## PA14_27570 (Putative GAF domain-containing protein), Pseudomonas aeruginosa [A0A0H2ZCH1]

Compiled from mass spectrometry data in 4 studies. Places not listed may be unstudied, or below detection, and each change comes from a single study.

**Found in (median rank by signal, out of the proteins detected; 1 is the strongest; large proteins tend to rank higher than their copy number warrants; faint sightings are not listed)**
• cultured cells	no. 1300 of 2600 (3 studies, 1200 to 2900)

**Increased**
• nutrient-replete growth vs 48 h nitrogen starvation [Pseudomonas aeruginosa UCBPP-PA14 cells in MOPS minimal medium]: 2.9× (n=4)

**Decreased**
• 3 h vs 1 h of growth [Pseudomonas aeruginosa PA14 liquid cultures]: 1.6× (n=4)